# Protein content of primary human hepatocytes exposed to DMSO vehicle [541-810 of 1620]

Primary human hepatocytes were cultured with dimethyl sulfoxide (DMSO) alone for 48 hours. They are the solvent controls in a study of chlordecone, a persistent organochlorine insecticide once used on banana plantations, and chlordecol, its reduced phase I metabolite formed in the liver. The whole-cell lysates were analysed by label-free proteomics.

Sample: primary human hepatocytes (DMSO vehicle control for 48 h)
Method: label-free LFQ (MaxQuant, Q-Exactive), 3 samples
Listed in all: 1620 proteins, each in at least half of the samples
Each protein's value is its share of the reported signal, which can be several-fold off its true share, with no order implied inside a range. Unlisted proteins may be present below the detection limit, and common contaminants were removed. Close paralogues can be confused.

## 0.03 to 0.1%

| Symbol | Name |
| --- | --- |
| ADHFE1 | Hydroxyacid-oxoacid transhydrogenase, mitochondrial |
| ANXA7 | Annexin A7 |
| APOA1 | Apolipoprotein A-I |
| ATOX1 | Copper transport protein ATOX1 |
| CCT6A | T-complex protein 1 subunit zeta |
| CLIC1 | Chloride intracellular channel protein 1 |
| DDAH1 | N(G),N(G)-dimethylarginine dimethylaminohydrolase 1 |
| GPX1 | Glutathione peroxidase 1 |
| HEBP1 | Heme-binding protein 1 |
| HSDL2 | Hydroxysteroid dehydrogenase-like protein 2 |
| LACTB | Serine beta-lactamase-like protein LACTB, mitochondrial |
| LACTB2 | Endoribonuclease LACTB2 |
| MVP | Major vault protein |
| NDUFB10 | NADH dehydrogenase [ubiquinone] 1 beta subcomplex subunit 10 |
| NEDD8 | Ubiquitin-like protein NEDD8 |
| OCIAD2 | OCIA domain-containing protein 2 |
| PA2G4 | Proliferation-associated protein 2G4 |
| PAH | Phenylalanine-4-hydroxylase |
| PPA1 | Inorganic pyrophosphatase |
| PPP2R1A | Serine/threonine-protein phosphatase 2A 65 kDa regulatory subunit A alpha isoform |
| QPRT | Nicotinate-nucleotide pyrophosphorylase [carboxylating] |
| RAP1B/RAP1BL | Ras-related protein Rap-1b |
| RCN1 | Reticulocalbin-1 |
| RPL13 | Large ribosomal subunit protein eL13 |
| RPL36 | Large ribosomal subunit protein eL36 |
| RPL5 | Large ribosomal subunit protein uL18 |
| RPL8 | Large ribosomal subunit protein uL2 |
| SDHD | Succinate dehydrogenase [ubiquinone] cytochrome b small subunit, mitochondrial |
| SLC27A2 | Long-chain fatty acid transport protein 2 |
| SPTAN1 | Spectrin alpha chain, non-erythrocytic 1 |
| STT3A | Dolichyl-diphosphooligosaccharide--protein glycosyltransferase subunit STT3A |
| TMT1B | Thiol S-methyltransferase TMT1B |
| TXNRD1 | Thioredoxin reductase 1, cytoplasmic |
| UGT1A6/UGT1A10 | UDP-glucuronosyltransferase 1A6 |
| VDAC3 | Non-selective voltage-gated ion channel VDAC3 |
| YWHAH | 14-3-3 protein eta |

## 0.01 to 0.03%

| Gene | Protein name |
| --- | --- |
| AADAC | Arylacetamide deacetylase |
| AASS | Alpha-aminoadipic semialdehyde synthase, mitochondrial |
| ABCD3 | ATP-binding cassette sub-family D member 3 |
| ABHD10 | Palmitoyl-protein thioesterase ABHD10, mitochondrial |
| ACAD11 | Acyl-CoA dehydrogenase family member 11 |
| ACLY | ATP-citrate synthase |
| ACOT1 | Acyl-coenzyme A thioesterase 1 |
| ACOX2 | Peroxisomal acyl-coenzyme A oxidase 2 |
| ACP2 | Lysosomal acid phosphatase |
| ACSF2 | Medium-chain acyl-CoA ligase ACSF2, mitochondrial |
| ACSL5 | Long-chain-fatty-acid--CoA ligase 5 |
| ACSS2 | Acetyl-coenzyme A synthetase, cytoplasmic |
| ACSS3 | Acyl-CoA synthetase short-chain family member 3, mitochondrial |
| ACTR1B | Beta-centractin |
| ACTR2 | Actin-related protein 2 |
| ADI1 | Acireductone dioxygenase |
| ADK | Adenosine kinase |
| AGXT2 | Alanine--glyoxylate aminotransferase 2, mitochondrial |
| ALDOC | Fructose-bisphosphate aldolase C |
| AMDHD1 | Probable imidazolonepropionase |
| ANXA11 | Annexin A11 |
| APCS | Serum amyloid P-component |
| APEH | Acylamino-acid-releasing enzyme |
| APEX1 | DNA repair nuclease/redox regulator APEX1 |
| APOC2 | Apolipoprotein C-II |
| APOL2 | Apolipoprotein L2 |
| ARF4 | ADP-ribosylation factor 4 |
| ARF6 | ADP-ribosylation factor 6 |
| ARPC5 | Actin-related protein 2/3 complex subunit 5 |
| ASGR1 | Asialoglycoprotein receptor 1 |
| ASPDH | Aspartate dehydrogenase domain-containing protein |
| ATIC | Bifunctional purine biosynthesis protein ATIC |
| ATP1A1 | Sodium/potassium-transporting ATPase subunit alpha-1 |
| ATP2A2 | Sarcoplasmic/endoplasmic reticulum calcium ATPase 2 |
| B2M | Beta-2-microglobulin |
| BCAP31 | B-cell receptor-associated protein 31 |
| BCKDHB | 2-oxoisovalerate dehydrogenase subunit beta, mitochondrial |
| BTF3 | Transcription factor BTF3 |
| C1QBP | Complement component 1 Q subcomponent-binding protein, mitochondrial |
| C4B/C4A | Complement C4-B |
| C8orf82 | UPF0598 protein C8orf82 |
| CALD1 | Caldesmon |
| CAPNS1 | Calpain small subunit 1 |
| CAPZA1 | F-actin-capping protein subunit alpha-1 |
| CAPZB | F-actin-capping protein subunit beta |
| CBR4 | 3-oxoacyl-[acyl-carrier-protein] reductase |
| CCT4 | T-complex protein 1 subunit delta |
| CCT8 | T-complex protein 1 subunit theta |
| CDC42 | Cell division control protein 42 homolog |
| CFL2 | Cofilin-2 |
| CISD1 | CDGSH iron-sulfur domain-containing protein 1 |
| CKAP4 | Cytoskeleton-associated protein 4 |
| CNN3 | Calponin-3 |
| CNPY2 | Protein canopy homolog 2 |
| COPA | Coatomer subunit alpha |
| COPB1 | Coatomer subunit beta |
| COPZ1 | Coatomer subunit zeta-1 |
| CPNE3 | Copine-3 |
| CPPED1 | Serine/threonine-protein phosphatase CPPED1 |
| CSRP1 | Cysteine and glycine-rich protein 1 |
| CTH | Cystathionine gamma-lyase |
| CUTA | Protein CutA |
| CXADR | Coxsackievirus and adenovirus receptor |
| CYP2C18 | Cytochrome P450 2C18 |
| CYP2C8 | Cytochrome P450 2C8 |
| CYP4A11 | Cytochrome P450 4A11 |
| CYP8B1 | 7-alpha-hydroxycholest-4-en-3-one 12-alpha-hydroxylase |
| DAO | D-amino-acid oxidase |
| DBT | Lipoamide acyltransferase component of branched-chain alpha-keto acid dehydrogenase complex, mitochondrial |
| DHRS1 | Dehydrogenase/reductase SDR family member 1 |
| DNPEP | Aspartyl aminopeptidase |
| DYNLL1/DYNLL2 | Dynein light chain 1, cytoplasmic |
| EIF1AX/EIF1AY | Eukaryotic translation initiation factor 1A, X-chromosomal |
| EIF2S3 | Eukaryotic translation initiation factor 2 subunit 3 |
| EIF3I | Eukaryotic translation initiation factor 3 subunit I |
| EIF4A2 | Eukaryotic initiation factor 4A-II |
| EIF4B | Eukaryotic translation initiation factor 4B |
| EIF4H | Eukaryotic translation initiation factor 4H |
| ERLIN2 | Erlin-2 |
| ETHE1 | Persulfide dioxygenase ETHE1, mitochondrial |
| FAU | Ubiquitin-like FUBI-ribosomal protein eS30 fusion protein |
| FDX1 | Adrenodoxin, mitochondrial |
| FKBP2 | Peptidyl-prolyl cis-trans isomerase FKBP2 |
| GAA | Lysosomal alpha-glucosidase |
| GALM | Galactose mutarotase |
| GFUS | GDP-L-fucose synthase |
| GLOD4 | Glyoxalase domain-containing protein 4 |
| GLYATL1 | Glycine N-acyltransferase-like protein 1 |
| GNAI2/GNAI1 | Guanine nucleotide-binding protein G(i) subunit alpha-2 |
| GNB1 | Guanine nucleotide-binding protein G(I)/G(S)/G(T) subunit beta-1 |
| GSR | Glutathione reductase, mitochondrial |
| GSTT2B/GSTT2 | Glutathione S-transferase theta-2B |
| H2BC13/H2BC14/H2BC15/… | Histone H2B type 1-L |
| H6PD | GDH/6PGL endoplasmic bifunctional protein |
| HDGF | Hepatoma-derived growth factor |
| HDHD3 | Haloacid dehalogenase-like hydrolase domain-containing protein 3 |
| HDLBP | Vigilin |
| HLA-A/HLA-H | HLA class I histocompatibility antigen, A alpha chain |
| HLA-C | HLA class I histocompatibility antigen, C alpha chain |
| HMGCS1 | Hydroxymethylglutaryl-CoA synthase, cytoplasmic |
| HNMT | Histamine N-methyltransferase |
| HNRNPA1/HNRNPA1L2 | Heterogeneous nuclear ribonucleoprotein A1 |
| HNRNPA2B1 | Heterogeneous nuclear ribonucleoproteins A2/B1 |
| HNRNPD | Heterogeneous nuclear ribonucleoprotein D0 |
| HPGD | 15-hydroxyprostaglandin dehydrogenase [NAD(+)] |
| HSD17B8 | (3R)-3-hydroxyacyl-CoA dehydrogenase |
| IDI1 | Isopentenyl-diphosphate Delta-isomerase 1 |
| IL18 | Interleukin-18 |
| IMMT | MICOS complex subunit MIC60 |
| IMPDH2 | Inosine-5'-monophosphate dehydrogenase 2 |
| ISOC1 | Isochorismatase domain-containing protein 1 |
| ITGA1 | Integrin alpha-1 |
| KYNU | Kynureninase |
| LASP1 | LIM and SH3 domain protein 1 |
| LDHD | Probable D-lactate dehydrogenase, mitochondrial |
| LHPP | Phospholysine phosphohistidine inorganic pyrophosphate phosphatase |
| LONP1 | Lon protease homolog, mitochondrial |
| LRRC59 | Leucine-rich repeat-containing protein 59 |
| LYPLA1 | Acyl-protein thioesterase 1 |
| MCCC1 | Methylcrotonoyl-CoA carboxylase subunit alpha, mitochondrial |
| MCCC2 | Methylcrotonoyl-CoA carboxylase beta chain, mitochondrial |
| MCEE | Methylmalonyl-CoA epimerase, mitochondrial |
| MGLL | Monoglyceride lipase |
| MGST2 | Microsomal glutathione S-transferase 2 |
| MMAA | Methylmalonic aciduria type A protein, mitochondrial |
| MT-CO1 | Cytochrome c oxidase subunit 1 |
| MTARC2 | Mitochondrial amidoxime reducing component 2 |
| MTHFS | 5-formyltetrahydrofolate cyclo-ligase |
| MTPN | Myotrophin |
| MVK | Mevalonate kinase |
| NDRG2 | Protein NDRG2 |
| NDUFA13 | NADH dehydrogenase [ubiquinone] 1 alpha subcomplex subunit 13 |
| NDUFA5 | NADH dehydrogenase [ubiquinone] 1 alpha subcomplex subunit 5 |
| NDUFA6 | NADH dehydrogenase [ubiquinone] 1 alpha subcomplex subunit 6 |
| NDUFA8 | NADH dehydrogenase [ubiquinone] 1 alpha subcomplex subunit 8 |
| NDUFB1 | NADH dehydrogenase [ubiquinone] 1 beta subcomplex subunit 1 |
| NDUFB9 | NADH dehydrogenase [ubiquinone] 1 beta subcomplex subunit 9 |
| NDUFS1 | NADH-ubiquinone oxidoreductase 75 kDa subunit, mitochondrial |
| NDUFS2 | NADH dehydrogenase [ubiquinone] iron-sulfur protein 2, mitochondrial |
| NDUFS8 | NADH dehydrogenase [ubiquinone] iron-sulfur protein 8, mitochondrial |
| NDUFV1 | NADH dehydrogenase [ubiquinone] flavoprotein 1, mitochondrial |
| NIPSNAP3A | Protein NipSnap homolog 3A |
| NME1 | Nucleoside diphosphate kinase A |
| NPM1 | Nucleophosmin |
| NSDHL | Sterol-4-alpha-carboxylate 3-dehydrogenase, decarboxylating |
| ORM2 | Alpha-1-acid glycoprotein 2 |
| OTUB1 | Ubiquitin thioesterase OTUB1 |
| PABPC1/PABPC3 | Polyadenylate-binding protein 1 |
| PAFAH1B2 | Platelet-activating factor acetylhydrolase IB subunit alpha2 |
| PCMT1 | Protein-L-isoaspartate(D-aspartate) O-methyltransferase |
| PCYT2 | Ethanolamine-phosphate cytidylyltransferase |
| PDE12 | 2',5'-phosphodiesterase 12 |
| PDLIM5 | PDZ and LIM domain protein 5 |
| PDXK | Pyridoxal kinase |
| PFKL | ATP-dependent 6-phosphofructokinase, liver type |
| PFKP | ATP-dependent 6-phosphofructokinase, platelet type |
| PGM2 | Phosphopentomutase |
| PGRMC2 | Membrane-associated progesterone receptor component 2 |
| PLOD2 | Procollagen-lysine,2-oxoglutarate 5-dioxygenase 2 |
| PLS3 | Plastin-3 |
| PON3 | Serum paraoxonase/lactonase 3 |
| PRPS1 | Ribose-phosphate pyrophosphokinase 1 |
| PSMB2 | Proteasome subunit beta type-2 |
| PSMB3 | Proteasome subunit beta type-3 |
| PSMB5 | Proteasome subunit beta type-5 |
| PSMB6 | Proteasome subunit beta type-6 |
| PSMB7 | Proteasome subunit beta type-7 |
| PSMC3 | 26S proteasome regulatory subunit 6A |
| PSMC4 | 26S proteasome regulatory subunit 6B |
| PSMC5 | 26S proteasome regulatory subunit 8 |
| PSMC6 | 26S proteasome regulatory subunit 10B |
| PSMD11 | 26S proteasome non-ATPase regulatory subunit 11 |
| PSMD4 | 26S proteasome non-ATPase regulatory subunit 4 |
| PSMD6 | 26S proteasome non-ATPase regulatory subunit 6 |
| PSMD7 | 26S proteasome non-ATPase regulatory subunit 7 |
| PTBP1 | Polypyrimidine tract-binding protein 1 |
| PTGES3 | Prostaglandin E synthase 3 |
| PXMP2 | Peroxisomal membrane protein 2 |
| RAB11B | Ras-related protein Rab-11B |
| RAB14 | Ras-related protein Rab-14 |
| RAB1A | Ras-related protein Rab-1A |
| RAB5C | Ras-related protein Rab-5C |
| RAC1/RAC3/RAC2 | Ras-related C3 botulinum toxin substrate 1 |
| RHOA | Transforming protein RhoA |
| RNH1 | Ribonuclease inhibitor |
| RPL19 | Large ribosomal subunit protein eL19 |
| RPL23 | Large ribosomal subunit protein uL14 |
| RPL26 | Large ribosomal subunit protein uL24 |
| RPL29 | Large ribosomal subunit protein eL29 |
| RPL31 | Large ribosomal subunit protein eL31 |
| RPL34 | Large ribosomal subunit protein eL34 |
| RPL35 | Large ribosomal subunit protein uL29 |
| RPL37A | Large ribosomal subunit protein eL43 |
| RPS9 | Small ribosomal subunit protein uS4 |
| RRBP1 | Ribosome-binding protein 1 |
| SAA1 | Serum amyloid A-1 protein |
| SAA4 | Serum amyloid A-4 protein |
| SAR1B | Small COPII coat GTPase SAR1B |
| SARS1 | Serine--tRNA ligase, cytoplasmic |
| SCO1 | Protein SCO1 homolog, mitochondrial |
| SEC22B | Vesicle-trafficking protein SEC22b |
| SEC23A | Protein transport protein Sec23A |
| SERPINB1 | Leukocyte elastase inhibitor |
| SLC25A11 | Mitochondrial 2-oxoglutarate/malate carrier protein |
| SLC2A2 | Solute carrier family 2, facilitated glucose transporter member 2 |
| SLC39A14 | Metal cation symporter ZIP14 |
| SPCS2 | Signal peptidase complex subunit 2 |
| SPR | Sepiapterin reductase |
| SPRYD4 | SPRY domain-containing protein 4 |
| SRP14 | Signal recognition particle 14 kDa protein |
| SRSF3 | Serine/arginine-rich splicing factor 3 |
| STIP1 | Stress-induced-phosphoprotein 1 |
| STOML2 | Stomatin-like protein 2, mitochondrial |
| SUOX | Sulfite oxidase, mitochondrial |
| TECR | Very-long-chain enoyl-CoA reductase |
| TF | Serotransferrin |
| TFG | Protein TFG |
| TIMM8A | Mitochondrial import inner membrane translocase subunit Tim8 A |
| TMED5 | Transmembrane emp24 domain-containing protein 5 |
| TOMM70 | Mitochondrial import receptor subunit TOM70 |
| TPD52L2 | Tumor protein D54 |
| TPM1 | Tropomyosin alpha-1 chain |
| TTC38 | Tetratricopeptide repeat protein 38 |
| TTN | Titin |
| TTR | Transthyretin |
| TXNDC17 | Thioredoxin domain-containing protein 17 |
| TXNRD2 | Thioredoxin reductase 2, mitochondrial |
| UBE2D3/UBE2D2 | Ubiquitin-conjugating enzyme E2 D3 |
| UBE2N | Ubiquitin-conjugating enzyme E2 N |
| UQCRFS1/UQCRFS1P1 | Cytochrome b-c1 complex subunit Rieske, mitochondrial |
| VTN | Vitronectin |
| XDH | Xanthine dehydrogenase/oxidase |
| XRCC5 | X-ray repair cross-complementing protein 5 |
| YBX1/YBX2/YBX3 | Y-box-binding protein 1 |